Title: Equus caballus GOLM2, Protein GOLM2

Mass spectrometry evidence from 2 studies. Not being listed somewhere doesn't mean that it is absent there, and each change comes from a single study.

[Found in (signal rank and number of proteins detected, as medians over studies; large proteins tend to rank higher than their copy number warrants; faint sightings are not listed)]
- myofibroblasts  #1600 of 3200 (1 study)
- superficial digital flexor tendon  #2700 of 4600 (1 study)
- common digital extensor tendon  #2500 of 3800 (1 study)